Title: Dctn1 (CAP-Gly domain-containing protein), Cavia porcellus

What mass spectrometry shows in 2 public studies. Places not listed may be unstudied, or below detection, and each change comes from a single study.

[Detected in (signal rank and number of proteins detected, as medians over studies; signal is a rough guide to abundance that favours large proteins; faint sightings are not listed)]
retina	no. 140 of 6600 (1 study)
choroid	no. 160 of 6700 (1 study)
sclera	no. 160 of 6100 (1 study)
cochlea	no. 420 of 1300 (1 study)